== IFTAP – Intraflagellar transport-associated protein, Homo sapiens [Q86VG3] ==

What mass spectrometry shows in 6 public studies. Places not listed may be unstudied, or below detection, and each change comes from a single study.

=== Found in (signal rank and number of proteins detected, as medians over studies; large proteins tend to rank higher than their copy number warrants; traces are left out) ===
- NT2-D1 cells — rank 1100 of 4800 (1 study)

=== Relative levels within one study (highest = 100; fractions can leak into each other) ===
- T47D cells 100, HCC38 cells 56, HCC1143 cells 56, CAL-51 cells 50, down to BT-20 cells 38
- RPMI-8402 cells 100, PEER cells 57, LC4-1 cells 50, Kasumi-9 cells 45, down to NALM-6 cells 5

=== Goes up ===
- human HEK293T cells | cysteine-free medium vs complete medium (24 h) | 1.7× (n=4)
- human HEK293T cells | MG132 vs DMSO in complete medium | 1.6× (n=4)
- H9 human embryonic stem cells differentiating into induced neurons by NGN2 induction | day 8 vs day 0 of neuronal differentiation | 1.4× (n=2)
- H9 human embryonic stem cells differentiating into induced neurons by NGN2 induction | day 10 vs day 0 of neuronal differentiation | 1.5× (n=2)
- H9 human embryonic stem cells differentiating into induced neurons by NGN2 induction | day 12 vs day 0 of neuronal differentiation | 1.4× (n=2)
- human MCF-7 breast cancer cells FACS-sorted from 3D spheroids | co-culture with neural progenitor cells vs spheroids alone | 1.5× (n=4)